Title: Trypanosoma cruzi Fibronectin type-III domain-containing protein (TCDM_07917)

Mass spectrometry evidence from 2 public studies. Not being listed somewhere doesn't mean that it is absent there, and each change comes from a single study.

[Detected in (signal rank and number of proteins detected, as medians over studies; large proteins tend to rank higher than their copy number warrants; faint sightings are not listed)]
* cultured cells	no. 1200 of 3400 (2 studies, 1000 to 1400)
* cultured cells (Trypanosoma cruzi with Rattus norvegicus)	no. 1400 of 3100 (1 study)

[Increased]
* metacyclic trypomastigotes vs epimastigotes [Trypanosoma cruzi Sylvio X10 metacyclic trypomastigotes purified from culture vs Trypanosoma cruzi Sylvio X10 epimastigotes from axenic culture]: 2.9-fold (n=4)
* cell-derived trypomastigotes vs epimastigotes [Trypanosoma cruzi Sylvio X10 cell culture-derived trypomastigotes from infected H9-C2 cardiomyocyte cultures vs Trypanosoma cruzi Sylvio X10 epimastigotes from axenic culture]: 2.1-fold (n=4)